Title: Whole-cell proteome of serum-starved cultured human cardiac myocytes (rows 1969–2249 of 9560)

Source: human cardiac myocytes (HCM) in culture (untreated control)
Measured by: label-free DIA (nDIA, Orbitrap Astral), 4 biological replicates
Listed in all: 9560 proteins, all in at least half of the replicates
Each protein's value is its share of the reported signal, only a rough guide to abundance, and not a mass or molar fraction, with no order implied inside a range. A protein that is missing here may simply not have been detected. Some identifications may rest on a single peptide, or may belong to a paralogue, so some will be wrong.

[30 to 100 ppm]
AAMDC Mth938 domain-containing protein
AARSD1 Alanyl-tRNA editing protein Aarsd1
ACACA Acetyl-CoA carboxylase 1
ACOT1 Acyl-coenzyme A thioesterase 1
ACOX1 Peroxisomal acyl-coenzyme A oxidase 1
ADAR Double-stranded RNA-specific adenosine deaminase
AHRR Aryl hydrocarbon receptor repressor
ALAD Delta-aminolevulinic acid dehydratase
ALG5 Dolichyl-phosphate beta-glucosyltransferase
ANXA10 Annexin A10
AP2A2 AP-2 complex subunit alpha-2
AP3B2 AP-3 complex subunit beta-2
APOE Apolipoprotein E
APP Amyloid-beta precursor protein
ARHGAP17 Rho GTPase-activating protein 17
ARHGAP18 Rho GTPase-activating protein 18
ARMC1 Armadillo repeat-containing protein 1
ATP2B1 Plasma membrane calcium-transporting ATPase 1
ATP6V1G2 V-type proton ATPase subunit G 2
AUP1 Lipid droplet-regulating VLDL assembly factor AUP1
BAZ1B Tyrosine-protein kinase BAZ1B
BEND7 BEN domain-containing protein 7
BOP1 Ribosome biogenesis protein BOP1
BRK1 Protein BRICK1
C11orf98 Uncharacterized protein C11orf98
CAP2 Adenylyl cyclase-associated protein 2
CCAR1 Cell division cycle and apoptosis regulator protein 1
CCDC50 Coiled-coil domain-containing protein 50
CCDC6 Coiled-coil domain-containing protein 6
CDK2 Cyclin-dependent kinase 2
CDK9 Cyclin-dependent kinase 9
CERS2 Ceramide synthase 2
CHERP Calcium homeostasis endoplasmic reticulum protein
CHLSN Protein cholesin
CHORDC1 Cysteine and histidine-rich domain-containing protein 1
CHURC1 Protein Churchill
CIAPIN1 Anamorsin
CLASP1 CLIP-associating protein 1
CMC1 COX assembly mitochondrial protein homolog
CMTM6 CKLF-like MARVEL transmembrane domain-containing protein 6
COX6A1 Cytochrome c oxidase subunit 6A1, mitochondrial
CPPED1 Serine/threonine-protein phosphatase CPPED1
CPQ Carboxypeptidase Q
CPS1 Carbamoyl-phosphate synthase [ammonia], mitochondrial
CPSF1 Cleavage and polyadenylation specificity factor subunit 1
CPSF7 Cleavage and polyadenylation specificity factor subunit 7
CSK Tyrosine-protein kinase CSK
CSNK2A2 Casein kinase II subunit alpha'
CSTF2T Cleavage stimulation factor subunit 2 tau variant
CSTF3 Cleavage stimulation factor subunit 3
CTNNBL1 Beta-catenin-like protein 1
CYGB Cytoglobin
DAB2 Disabled homolog 2
DAG1 Dystroglycan 1
DCTN5 Dynactin subunit 5
DCTPP1 dCTP pyrophosphatase 1
DENND2A DENN domain-containing protein 2A
DNAJC8 DnaJ homolog subfamily C member 8
DNASE2 Deoxyribonuclease-2-alpha
DOHH Deoxyhypusine hydroxylase
DRG2 Developmentally-regulated GTP-binding protein 2
DST Dystonin
ECPAS Proteasome adapter and scaffold protein ECM29
EGFR Epidermal growth factor receptor
EIF2B1 Translation initiation factor eIF2B subunit alpha
EIF2B4 Translation initiation factor eIF2B subunit delta
EIF2B5 Translation initiation factor eIF2B subunit epsilon
EIF4EBP1 Eukaryotic translation initiation factor 4E-binding protein 1
EMC7 Endoplasmic reticulum membrane protein complex subunit 7
EMG1 Ribosomal RNA small subunit methyltransferase NEP1
EXOC3 Exocyst complex component 3
EXOC7 Exocyst complex component 7
FABP3 Fatty acid-binding protein, heart
FBN1 Fibrillin-1
FIP1L1 Pre-mRNA 3'-end-processing factor FIP1
FN3KRP Ketosamine-3-kinase
GAPVD1 GTPase-activating protein and VPS9 domain-containing protein 1
GATD1 Glutamine amidotransferase-like class 1 domain-containing protein 1
GHITM Growth hormone-inducible transmembrane protein
GIGYF2 GRB10-interacting GYF protein 2
GMDS GDP-mannose 4,6 dehydratase
GMPPB Mannose-1-phosphate guanylyltransferase catalytic subunit beta
GMPR2 GMP reductase 2
GNAQ Guanine nucleotide-binding protein G(q) subunit alpha
GOLGA2 Golgin subfamily A member 2
GOPC Golgi-associated PDZ and coiled-coil motif-containing protein
GPC1 Glypican-1
GPRC5A Retinoic acid-induced protein 3
GRWD1 Glutamate-rich WD repeat-containing protein 1
GUK1 Guanylate kinase
H1-1 Histone H1.1
HBS1L HBS1-like protein
HGH1 Protein HGH1 homolog
HINT2 Adenosine 5'-monophosphoramidase HINT2
HLA-B HLA class I histocompatibility antigen, B alpha chain
HMGCS1 Hydroxymethylglutaryl-CoA synthase, cytoplasmic
HMOX2 Heme oxygenase 2
HSDL2 Hydroxysteroid dehydrogenase-like protein 2
HSPB6 Heat shock protein beta-6
HTT Huntingtin
IGFBP4 Insulin-like growth factor-binding protein 4
IK Protein Red
ILVBL 2-hydroxyacyl-CoA lyase 2
INF2 Inverted formin-2
ISG15 Ubiquitin-like protein ISG15
ISOC1 Isochorismatase domain-containing protein 1
KCTD12 BTB/POZ domain-containing protein KCTD12
KIF13B Kinesin-like protein KIF13B
KPNA6 Importin subunit alpha-7
LCLAT1 Lysocardiolipin acyltransferase 1
LDAH Lipid droplet-associated hydrolase
LIPA Lysosomal acid lipase/cholesteryl ester hydrolase
LMO7 LIM domain only protein 7
LOC102724159 Utp12 domain-containing protein
LSM14A Protein LSM14 homolog A
LSM5 U6 snRNA-associated Sm-like protein LSm5
LSM8 U6 snRNA-associated Sm-like protein LSm8
LUC7L Putative RNA-binding protein Luc7-like 1
LUC7L3 Luc7-like protein 3
M6PR Cation-dependent mannose-6-phosphate receptor
MACF1 Microtubule-actin cross-linking factor 1, isoforms 1/2/3/4/5
MAGOH Protein mago nashi homolog
MAIP1 m-AAA protease-interacting protein 1, mitochondrial
MAN2B1 Lysosomal alpha-mannosidase
MAVS Mitochondrial antiviral-signaling protein
MBNL1 Muscleblind-like protein 1
MCU Calcium uniporter protein, mitochondrial
METAP1 Methionine aminopeptidase 1
MMS19 MMS19 nucleotide excision repair protein homolog
MRE11 Double-strand break repair protein MRE11
MRPL14 Large ribosomal subunit protein uL14m
MRPL18 Large ribosomal subunit protein uL18m
MRPL3 Large ribosomal subunit protein uL3m
MRPL45 Large ribosomal subunit protein mL45
MRPL48 Large ribosomal subunit protein mL48
MSH2 DNA mismatch repair protein Msh2
MSI2 RNA-binding protein Musashi homolog 2
MTREX Exosome RNA helicase MTR4
MVD Diphosphomevalonate decarboxylase
NAA10 N-alpha-acetyltransferase 10
NAA15 N-alpha-acetyltransferase 15, NatA auxiliary subunit
NAA50 N-alpha-acetyltransferase 50
NAE1 NEDD8-activating enzyme E1 regulatory subunit
NCDN Neurochondrin
NDUFA11 NADH dehydrogenase [ubiquinone] 1 alpha subcomplex subunit 11
NDUFB11 NADH dehydrogenase [ubiquinone] 1 beta subcomplex subunit 11, mitochondrial
NDUFS7 NADH dehydrogenase [ubiquinone] iron-sulfur protein 7, mitochondrial
NECTIN2 Nectin-2
NEK7 Serine/threonine-protein kinase Nek7
NFU1 NFU1 iron-sulfur cluster scaffold homolog, mitochondrial
NHP2 H/ACA ribonucleoprotein complex subunit 2
NIP7 60S ribosome subunit biogenesis protein NIP7 homolog
NIPSNAP2 Protein NipSnap homolog 2
NPTN Neuroplastin
NSUN2 RNA cytosine C(5)-methyltransferase NSUN2
NT5C2 Cytosolic purine 5'-nucleotidase
NUDT16 U8 snoRNA-decapping enzyme
NUDT3 Diphosphoinositol polyphosphate phosphohydrolase 1
NUP133 Nuclear pore complex protein Nup133
NUP214 Nuclear pore complex protein Nup214
NUP62 Nuclear pore glycoprotein p62
NUP85 Nuclear pore complex protein Nup85
NUP98 Nuclear pore complex protein Nup98-Nup96
OPA1 Dynamin-like GTPase OPA1, mitochondrial
OXA1L Mitochondrial inner membrane protein OXA1L
PAM16 Mitochondrial import inner membrane translocase subunit TIM16
PBK Lymphokine-activated killer T-cell-originated protein kinase
PDE12 2',5'-phosphodiesterase 12
PDXDC1 Pyridoxal-dependent decarboxylase domain-containing protein 1
PELP1 Proline-, glutamic acid- and leucine-rich protein 1
PGM2 Phosphopentomutase
PHF5A PHD finger-like domain-containing protein 5A
PHPT1 14 kDa phosphohistidine phosphatase
PITRM1 Presequence protease, mitochondrial
PLAA Phospholipase A-2-activating protein
PMPCA Mitochondrial-processing peptidase subunit alpha
POFUT1 GDP-fucose protein O-fucosyltransferase 1
PPP1CC Serine/threonine-protein phosphatase PP1-gamma catalytic subunit
PPP1R13B Apoptosis-stimulating of p53 protein 1
PPP2R5D Serine/threonine-protein phosphatase 2A 56 kDa regulatory subunit delta isoform
PRNP Major prion protein
PRPSAP2 Phosphoribosyl pyrophosphate synthase-associated protein 2
PRRX1 Paired mesoderm homeobox protein 1
PSMD10 26S proteasome non-ATPase regulatory subunit 10
PTBP2 Polypyrimidine tract-binding protein 2
PTGES2 Prostaglandin E synthase 2
PTRH2 Peptidyl-tRNA hydrolase 2, mitochondrial
PYCR2 Pyrroline-5-carboxylate reductase 2
PYCR3 Pyrroline-5-carboxylate reductase 3
RAB3C Ras-related protein Rab-3C
RAB3GAP1 Rab3 GTPase-activating protein catalytic subunit
RAB3GAP2 Rab3 GTPase-activating protein non-catalytic subunit
RAB8A Ras-related protein Rab-8A
RABGGTB Geranylgeranyl transferase type-2 subunit beta
RBM4 RNA-binding protein 4
RBM4B RNA-binding protein 4B
RELA Transcription factor p65
RFC4 Replication factor C subunit 4
RHOC Rho-related GTP-binding protein RhoC
RHOG Rho-related GTP-binding protein RhoG
RHOT2 Mitochondrial Rho GTPase 2
ROCK1 Rho-associated protein kinase 1
RRP9 U3 small nucleolar RNA-interacting protein 2
SAP18 Histone deacetylase complex subunit SAP18
SCPEP1 Retinoid-inducible serine carboxypeptidase
SCRIB Protein scribble homolog
SCRN1 Secernin-1
SEC62 Translocation protein SEC62
SEPTIN8 Septin-8
SF3A2 Splicing factor 3A subunit 2
SGTB Small glutamine-rich tetratricopeptide repeat-containing protein beta
SH3GL1 Endophilin-A2
SH3KBP1 SH3 domain-containing kinase-binding protein 1
SIGMAR1 Sigma non-opioid intracellular receptor 1
SIL1 Nucleotide exchange factor SIL1
SKIC2 Superkiller complex protein 2
SLC16A1 Monocarboxylate transporter 1
SLC29A1 Equilibrative nucleoside transporter 1
SLC38A2 Sodium-coupled neutral amino acid symporter 2
SMARCA5 SWI/SNF-related matrix-associated actin-dependent regulator of chromatin subfamily A member 5
SMC1A Structural maintenance of chromosomes protein 1A
SMC2 Structural maintenance of chromosomes protein 2
SMC3 Structural maintenance of chromosomes protein 3
SMS Spermine synthase
SMU1 WD40 repeat-containing protein SMU1
SNAPIN SNARE-associated protein Snapin
SON Protein SON
SORBS3 Vinexin
SPATS2L SPATS2-like protein
STAM2 Signal transducing adapter molecule 2
STAT6 Signal transducer and activator of transcription 6
STK25 Serine/threonine-protein kinase 25
STUB1 E3 ubiquitin-protein ligase CHIP
SUCLA2 Succinate--CoA ligase [ADP-forming] subunit beta, mitochondrial
SYNGR1 Synaptogyrin-1
SYNJ2BP Synaptojanin-2-binding protein
TBCD Tubulin-specific chaperone D
TBCE Tubulin-specific chaperone E
TBL3 Transducin beta-like protein 3
TCERG1 Transcription elongation regulator 1
THBS1 Thrombospondin-1
THBS2 Thrombospondin-2
THOP1 Thimet oligopeptidase
TIAL1 Nucleolysin TIAR
TIPRL TIP41-like protein
TJP2 Tight junction protein 2
TMA7B Translation machinery-associated protein 7B
TMEM126A Transmembrane protein 126A
TMTC3 Protein O-mannosyl-transferase TMTC3
TMX2 Thioredoxin-related transmembrane protein 2
TNPO3 Transportin-3
TOR1AIP2 Torsin-1A-interacting protein 2
TP53BP1 TP53-binding protein 1
TRA2A Transformer-2 protein homolog alpha
TRAPPC1 Trafficking protein particle complex subunit 1
TRAPPC4 Trafficking protein particle complex subunit 4
TRIOBP TRIO and F-actin-binding protein
TRIP6 Thyroid receptor-interacting protein 6
TRIQK Triple QxxK/R motif-containing protein
TTC1 Tetratricopeptide repeat protein 1
TUBG1 Tubulin gamma-1 chain
UACA Uveal autoantigen with coiled-coil domains and ankyrin repeats
UBA5 Ubiquitin-like modifier-activating enzyme 5
UBE2D2 Ubiquitin-conjugating enzyme E2 D2
UBE2R2 Ubiquitin-conjugating enzyme E2 R2
UBTF Nucleolar transcription factor 1
UQCC2 Ubiquinol-cytochrome c reductase complex assembly factor 2
USH2A Usherin
USP15 Ubiquitin carboxyl-terminal hydrolase 15
USP9X Ubiquitin carboxyl-terminal hydrolase 9X
VAC14 Protein VAC14 homolog
VAMP7 Vesicle-associated membrane protein 7
VPS16 Vacuolar protein sorting-associated protein 16 homolog
VPS18 Vacuolar protein sorting-associated protein 18 homolog
VTI1B Vesicle transport through interaction with t-SNAREs homolog 1B
WBP11 WW domain-binding protein 11
YAP1 Transcriptional coactivator YAP1
YIPF5 Protein YIPF5
YTHDF2 YTH domain-containing family protein 2
ZNF326 DBIRD complex subunit ZNF326
ZW10 Centromere/kinetochore protein zw10 homolog